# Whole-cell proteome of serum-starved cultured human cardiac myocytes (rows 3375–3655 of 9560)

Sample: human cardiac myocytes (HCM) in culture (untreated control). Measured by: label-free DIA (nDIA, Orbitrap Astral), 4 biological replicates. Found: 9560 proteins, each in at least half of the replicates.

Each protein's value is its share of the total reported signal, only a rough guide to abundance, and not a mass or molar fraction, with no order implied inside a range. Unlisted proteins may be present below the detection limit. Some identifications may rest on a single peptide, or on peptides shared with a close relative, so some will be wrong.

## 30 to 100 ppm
gene name,accession,protein
ACSF2,Q96CM8,"Medium-chain acyl-CoA ligase ACSF2, mitochondrial"
ADAM17,P78536,Disintegrin and metalloproteinase domain-containing protein 17
C8orf33,Q9H7E9,UPF0488 protein C8orf33
C8orf82,Q6P1X6,UPF0598 protein C8orf82
CASP1,P29466,Caspase-1
CDC42BPA,Q5VT25,Serine/threonine-protein kinase MRCK alpha
CYSTM1,Q9H1C7,Cysteine-rich and transmembrane domain-containing protein 1
DCK,P27707,Deoxycytidine kinase
FLAD1,Q8NFF5,FAD synthase
GATAD2A,Q86YP4,Transcriptional repressor p66-alpha
GLUL,P15104,Glutamine synthetase
GOLGB1,Q14789,Golgin subfamily B member 1
GOLPH3,Q9H4A6,Golgi phosphoprotein 3
GSTT2,P0CG29,Glutathione S-transferase theta-2
HMCN1,Q96RW7,Hemicentin-1
IKBKB,O14920,Inhibitor of nuclear factor kappa-B kinase subunit beta
IPO8,O15397,Importin-8
LARP4,Q71RC2,La-related protein 4
LIG1,P18858,DNA ligase 1
LRRC57,Q8N9N7,Leucine-rich repeat-containing protein 57
MAK16,Q9BXY0,Protein MAK16 homolog
MANBA,O00462,Beta-mannosidase
MEST,Q5EB52,Mesoderm-specific transcript homolog protein
METTL13,Q8N6R0,eEF1A lysine and N-terminal methyltransferase
MRPS25,P82663,Small ribosomal subunit protein mS25
MRPS28,Q9Y2Q9,Small ribosomal subunit protein bS1m
NCAPD2,Q15021,Condensin complex subunit 1
NCAPG,Q9BPX3,Condensin complex subunit 3
NOL6,Q9H6R4,Nucleolar protein 6
NUDCD3,Q8IVD9,NudC domain-containing protein 3
NUP188,Q5SRE5,Nucleoporin NUP188
PACS1,Q6VY07,Phosphofurin acidic cluster sorting protein 1
PCYOX1L,Q8NBM8,Prenylcysteine oxidase 1-like
PDP1,Q9P0J1,"[Pyruvate dehydrogenase [acetyl-transferring]]-phosphatase 1, mitochondrial"
PEX19,P40855,Peroxisomal biogenesis factor 19
PIP4K2A,P48426,Phosphatidylinositol 5-phosphate 4-kinase type-2 alpha
PLIN2,Q99541,Perilipin-2
POLR1D,P0DPB6,DNA-directed RNA polymerases I and III subunit RPAC2
PPP4R3A,Q6IN85,Serine/threonine-protein phosphatase 4 regulatory subunit 3A
RFTN1,Q14699,Raftlin
SEC14L2,O76054,SEC14-like protein 2
SH2D4A,Q9H788,SH2 domain-containing protein 4A
SPATS2,Q86XZ4,Spermatogenesis-associated serine-rich protein 2
SPTLC2,O15270,Serine palmitoyltransferase 2
SURF6,O75683,Surfeit locus protein 6
SYNJ2,O15056,Synaptojanin-2
TANGO2,Q6ICL3,Transport and Golgi organization protein 2 homolog
TEX10,Q9NXF1,Testis-expressed protein 10
TIMM9,Q9Y5J7,Mitochondrial import inner membrane translocase subunit Tim9
TMBIM1,Q969X1,Protein lifeguard 3
TMEM201,Q5SNT2,Transmembrane protein 201
VPS26C,O14972,Vacuolar protein sorting-associated protein 26C
VPS36,Q86VN1,Vacuolar protein-sorting-associated protein 36
ZFR,Q96KR1,Zinc finger RNA-binding protein
ZNRD2,O60232,Protein ZNRD2

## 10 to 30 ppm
symbol,accession,name
ACADSB,P45954,"Short/branched chain specific acyl-CoA dehydrogenase, mitochondrial"
ACOT4,Q8N9L9,Peroxisomal succinyl-coenzyme A thioesterase
ACP2,P11117,Lysosomal acid phosphatase
ADO,Q96SZ5,2-aminoethanethiol dioxygenase
AFG2A,Q8NB90,ATPase family gene 2 protein homolog A
AK6,Q9Y3D8,Adenylate kinase isoenzyme 6
ALG3,Q92685,"Dol-P-Man:Man(5)GlcNAc(2)-PP-Dol alpha-1,3-mannosyltransferase"
ANAPC4,Q9UJX5,Anaphase-promoting complex subunit 4
ARB2A,Q8WUF8,Cotranscriptional regulator ARB2A
ARFGEF2,Q9Y6D5,Brefeldin A-inhibited guanine nucleotide-exchange protein 2
ARMC8,Q8IUR7,Armadillo repeat-containing protein 8
ATP11C,Q8NB49,Phospholipid-transporting ATPase IG
ATRAID,Q6UW56,All-trans retinoic acid-induced differentiation factor
BCKDK,O14874,Branched-chain alpha-ketoacid dehydrogenase kinase
BID,P55957,BH3-interacting domain death agonist
BIRC6,Q9NR09,Dual E2 ubiquitin-conjugating enzyme/E3 ubiquitin-protein ligase BIRC6
BST1,Q10588,ADP-ribosyl cyclase/cyclic ADP-ribose hydrolase 2
CCDC80,Q76M96,Coiled-coil domain-containing protein 80
CD320,Q9NPF0,CD320 antigen
CDC16,Q13042,Cell division cycle protein 16 homolog
CDC45,O75419,Cell division control protein 45 homolog
CDH4,P55283,Cadherin-4
CDK4,P11802,Cyclin-dependent kinase 4
CDK5,Q00535,Cyclin-dependent kinase 5
CEMIP2,Q9UHN6,Cell surface hyaluronidase CEMIP2
CHTOP,Q9Y3Y2,Chromatin target of PRMT1 protein
CHUK,O15111,Inhibitor of nuclear factor kappa-B kinase subunit alpha
CISD1,Q9NZ45,CDGSH iron-sulfur domain-containing protein 1
CLCN7,P51798,H(+)/Cl(-) exchange transporter 7
CLIP1,P30622,CAP-Gly domain-containing linker protein 1
CLN6,Q9NWW5,Ceroid-lipofuscinosis neuronal protein 6
CNPY3,Q9BT09,Protein canopy homolog 3
COA3,Q9Y2R0,"Cytochrome c oxidase assembly factor 3 homolog, mitochondrial"
COG4,Q9H9E3,Conserved oligomeric Golgi complex subunit 4
COMMD5,Q9GZQ3,COMM domain-containing protein 5
COMMD7,Q86VX2,COMM domain-containing protein 7
COPRS,Q9NQ92,Coordinator of PRMT5 and differentiation stimulator
CSRP2,Q16527,Cysteine and glycine-rich protein 2
CUX1,P39880,Homeobox protein cut-like 1
CWF19L1,Q69YN2,CWF19-like protein 1
CYP20A1,Q6UW02,Cytochrome P450 20A1
DAP,P51397,Death-associated protein 1
DCAKD,Q8WVC6,Dephospho-CoA kinase domain-containing protein
DCLK1,O15075,Serine/threonine-protein kinase DCLK1
DDX43,Q9NXZ2,Probable ATP-dependent RNA helicase DDX43
DDX52,Q9Y2R4,Probable ATP-dependent RNA helicase DDX52
DDX60,Q8IY21,Probable ATP-dependent RNA helicase DDX60
DIAPH2,O60879,Protein diaphanous homolog 2
DNAAF10,Q96MX6,Dynein axonemal assembly factor 10
DNAH8,Q96JB1,Dynein axonemal heavy chain 8
DPH5,Q9H2P9,Diphthine methyl ester synthase
DYNLT1,P63172,Dynein light chain Tctex-type 1
E2F5,Q15329,Transcription factor E2F5
EBF2,Q9HAK2,Transcription factor COE2
EGLN1,Q9GZT9,Egl nine homolog 1
EHBP1L1,Q8N3D4,EH domain-binding protein 1-like protein 1
EMC10,Q5UCC4,ER membrane protein complex subunit 10
EML6,Q6ZMW3,Echinoderm microtubule-associated protein-like 6
EPG5,Q9HCE0,Ectopic P granules protein 5 homolog
EPN2,O95208,Epsin-2
ERI1,Q8IV48,3'-5' exoribonuclease 1
ETFDH,Q16134,"Electron transfer flavoprotein-ubiquinone oxidoreductase, mitochondrial"
EXOSC10,Q01780,Exosome complex component 10
FBLIM1,Q8WUP2,Filamin-binding LIM protein 1
FITM2,Q8N6M3,Acyl-coenzyme A diphosphatase FITM2
GALNS,P34059,N-acetylgalactosamine-6-sulfatase
GEMIN4,P57678,Gem-associated protein 4
GGCX,P38435,Vitamin K-dependent gamma-carboxylase
GIPC1,O14908,PDZ domain-containing protein GIPC1
GOSR2,O14653,Golgi SNAP receptor complex member 2
GPC6,Q9Y625,Glypican-6
GPN1,Q9HCN4,GPN-loop GTPase 1
GPR179,Q6PRD1,Probable G-protein coupled receptor 179
GSK3A,P49840,Glycogen synthase kinase-3 alpha
HARS2,P49590,"Histidine--tRNA ligase, mitochondrial"
HAT1,O14929,Histone acetyltransferase type B catalytic subunit
HCFC2,Q9Y5Z7,Host cell factor 2
HDGFL3,Q9Y3E1,Hepatoma-derived growth factor-related protein 3
HDHD5,Q9BXW7,Haloacid dehalogenase-like hydrolase domain-containing 5
HIKESHI,Q53FT3,Protein Hikeshi
HMBS,P08397,Porphobilinogen deaminase
IFIT1,P09914,Antiviral innate immune response effector IFIT1
ITGA7,Q13683,Integrin alpha-7
ITPRIP,Q8IWB1,"Inositol 1,4,5-trisphosphate receptor-interacting protein"
KIFBP,Q96EK5,KIF-binding protein
KRT13,P13646,"Keratin, type I cytoskeletal 13"
LAMC3,Q9Y6N6,Laminin subunit gamma-3
LARP7,Q4G0J3,La-related protein 7
LOXL1,Q08397,Lysyl oxidase homolog 1
LTBP2,Q14767,Latent-transforming growth factor beta-binding protein 2
LUZP1,Q86V48,Leucine zipper protein 1
LZTFL1,Q9NQ48,Leucine zipper transcription factor-like protein 1
MACROH2A2,Q9P0M6,Core histone macro-H2A.2
MAP2,P11137,Microtubule-associated protein 2
MAPK10,P53779,Mitogen-activated protein kinase 10
MAPRE3,Q9UPY8,Microtubule-associated protein RP/EB family member 3
MBD2,Q9UBB5,Methyl-CpG-binding domain protein 2
MCCC1,Q96RQ3,"Methylcrotonoyl-CoA carboxylase subunit alpha, mitochondrial"
MED15,Q96RN5,Mediator of RNA polymerase II transcription subunit 15
MFN1,Q8IWA4,Mitofusin-1
MFSD1,Q9H3U5,Lysosomal dipeptide transporter MFSD1
MGAT1,P26572,"Alpha-1,3-mannosyl-glycoprotein 2-beta-N-acetylglucosaminyltransferase"
MLLT11,Q13015,Protein AF1q
MMGT1,Q8N4V1,ER membrane protein complex subunit 5
MMP24,Q9Y5R2,Matrix metalloproteinase-24
MPG,P29372,DNA-3-methyladenine glycosylase
MRPL10,Q7Z7H8,Large ribosomal subunit protein uL10m
MRPL13,Q9BYD1,Large ribosomal subunit protein uL13m
MRPL20,Q9BYC9,Large ribosomal subunit protein bL20m
MRPL54,Q6P161,Large ribosomal subunit protein mL54
MRPS33,Q9Y291,Small ribosomal subunit protein mS33
MSTO1,Q9BUK6,Protein misato homolog 1
MTX2,O75431,Metaxin-2
NDC1,Q9BTX1,Nucleoporin NDC1
NDUFAF4,Q9P032,NADH dehydrogenase [ubiquinone] 1 alpha subcomplex assembly factor 4
NDUFB8,O95169,"NADH dehydrogenase [ubiquinone] 1 beta subcomplex subunit 8, mitochondrial"
NF1,P21359,Neurofibromin
NFIA,Q12857,Nuclear factor 1 A-type
NFIB,O00712,Nuclear factor 1 B-type
NOB1,Q9ULX3,RNA-binding protein NOB1
NOC4L,Q9BVI4,Nucleolar complex protein 4 homolog
NOP9,Q86U38,Nucleolar protein 9
NR3C1,P04150,Glucocorticoid receptor
NUDT9,Q9BW91,"ADP-ribose pyrophosphatase, mitochondrial"
NXF1,Q9UBU9,Nuclear RNA export factor 1
P3H2,Q8IVL5,Prolyl 3-hydroxylase 2
PALM,O75781,Paralemmin-1
PALMD,Q9NP74,Palmdelphin
PC,P11498,"Pyruvate carboxylase, mitochondrial"
PCID2,Q5JVF3,PCI domain-containing protein 2
PDCL,Q13371,Phosducin-like protein
PDHX,O00330,"Pyruvate dehydrogenase protein X component, mitochondrial"
PGR,P06401,Progesterone receptor
PIEZO1,Q92508,Piezo-type mechanosensitive ion channel component 1
PIP4K2C,Q8TBX8,Phosphatidylinositol 5-phosphate 4-kinase type-2 gamma
PLEKHM2,Q8IWE5,Pleckstrin homology domain-containing family M member 2
PLPP3,O14495,Phospholipid phosphatase 3
PLRG1,O43660,Pleiotropic regulator 1
PPIC,P45877,Peptidyl-prolyl cis-trans isomerase C
PPIL4,Q8WUA2,Peptidyl-prolyl cis-trans isomerase-like 4
PPIP5K2,O43314,Inositol hexakisphosphate and diphosphoinositol-pentakisphosphate kinase 2
PPL,O60437,Periplakin
PPM1A,P35813,Protein phosphatase 1A
PPP1R2,P41236,Protein phosphatase inhibitor 2
PRKCB,P05771,Protein kinase C beta type
PRKCI,P41743,Protein kinase C iota type
PRKG1,Q13976,cGMP-dependent protein kinase 1
PSMB10,P40306,Proteasome subunit beta type-10
PTPN2,P17706,Tyrosine-protein phosphatase non-receptor type 2
PUM1,Q14671,Pumilio homolog 1
PUM3,Q15397,Pumilio homolog 3
PWP1,Q13610,Periodic tryptophan protein 1 homolog
RAB31,Q13636,Ras-related protein Rab-31
RAB4A,P20338,Ras-related protein Rab-4A
RAB4B,P61018,Ras-related protein Rab-4B
RAB6D,Q53S08,Ras-related protein Rab-6D
RAD21,O60216,Double-strand-break repair protein rad21 homolog
RBM15,Q96T37,RNA-binding protein 15
REEP3,Q6NUK4,Receptor expression-enhancing protein 3
REPS1,Q96D71,RalBP1-associated Eps domain-containing protein 1
RHOT1,Q8IXI2,Mitochondrial Rho GTPase 1
RMC1,Q96DM3,Regulator of MON1-CCZ1 complex
RNF185,Q96GF1,E3 ubiquitin-protein ligase RNF185
RNF20,Q5VTR2,E3 ubiquitin-protein ligase BRE1A
RPIA,P49247,Ribose-5-phosphate isomerase
RPP14,O95059,Ribonuclease P protein subunit p14
RRP1B,Q14684,Ribosomal RNA processing protein 1 homolog B
RRP7A,Q9Y3A4,Ribosomal RNA-processing protein 7 homolog A
RSF1,Q96T23,Remodeling and spacing factor 1
RUSF1,Q96GQ5,RUS family member 1
SARS2,Q9NP81,"Serine--tRNA ligase, mitochondrial"
SCAF4,O95104,SR-related and CTD-associated factor 4
SCD5,Q86SK9,Stearoyl-CoA desaturase 5
SDF2,Q99470,Stromal cell-derived factor 2
SENP3,Q9H4L4,Sentrin-specific protease 3
SLAIN2,Q9P270,SLAIN motif-containing protein 2
SLC25A20,O43772,Mitochondrial carnitine/acylcarnitine carrier protein
SLC25A36,Q96CQ1,Solute carrier family 25 member 36
SLC33A1,O00400,Acetyl-coenzyme A transporter 1
SLC43A3,Q8NBI5,Equilibrative nucleobase transporter 1
SLC52A2,Q9HAB3,"Solute carrier family 52, riboflavin transporter, member 2"
SMAD3,P84022,Mothers against decapentaplegic homolog 3
SMARCC2,Q8TAQ2,SWI/SNF complex subunit SMARCC2
SMPD4,Q9NXE4,Sphingomyelin phosphodiesterase 4
SMYD3,Q9H7B4,Histone-lysine N-methyltransferase SMYD3
SNX7,Q9UNH6,Sorting nexin-7
SOS1,Q07889,Son of sevenless homolog 1
SPG21,Q9NZD8,Maspardin
SPIN1,Q9Y657,Spindlin-1
SPNS1,Q9H2V7,Protein spinster homolog 1
SRPK1,Q96SB4,SRSF protein kinase 1
STEAP3,Q658P3,Metalloreductase STEAP3
STK26,Q9P289,Serine/threonine-protein kinase 26
STX4,Q12846,Syntaxin-4
STX5,Q13190,Syntaxin-5
STX6,O43752,Syntaxin-6
SUPT5H,O00267,Transcription elongation factor SPT5
TACC1,O75410,Transforming acidic coiled-coil-containing protein 1
TAOK3,Q9H2K8,Serine/threonine-protein kinase TAO3
THOC1,Q96FV9,THO complex subunit 1
THUMPD3,Q9BV44,tRNA (guanine(6)-N(2))-methyltransferase THUMP3
TIMM10,P62072,Mitochondrial import inner membrane translocase subunit Tim10
TLE1,Q04724,Transducin-like enhancer protein 1
TMEM11,P17152,"Transmembrane protein 11, mitochondrial"
TMEM14C,Q9P0S9,Transmembrane protein 14C
TMEM50A,O95807,Transmembrane protein 50A
TNC,P24821,Tenascin
TP53BP2,Q13625,Apoptosis-stimulating of p53 protein 2
TRIM22,Q8IYM9,E3 ubiquitin-protein ligase TRIM22
TRIO,O75962,Triple functional domain protein
TRIP4,Q15650,Activating signal cointegrator 1
TTC27,Q6P3X3,Tetratricopeptide repeat protein 27
UBE2G2,P60604,Ubiquitin-conjugating enzyme E2 G2
UBE4B,O95155,Ubiquitin conjugation factor E4 B
URM1,Q9BTM9,Ubiquitin-related modifier 1
UTP3,Q9NQZ2,Something about silencing protein 10
VAMP5,O95183,Vesicle-associated membrane protein 5
VMP1,Q96GC9,Vacuole membrane protein 1
VPS33B,Q9H267,Vacuolar protein sorting-associated protein 33B
VPS39,Q96JC1,Vam6/Vps39-like protein
WASHC3,Q9Y3C0,WASH complex subunit 3
WDR48,Q8TAF3,WD repeat-containing protein 48
WFS1,O76024,Wolframin
WIPF2,Q8TF74,WAS/WASL-interacting protein family member 2
XRN1,Q8IZH2,5'-3' exoribonuclease 1
YTHDC1,Q96MU7,YTH domain-containing protein 1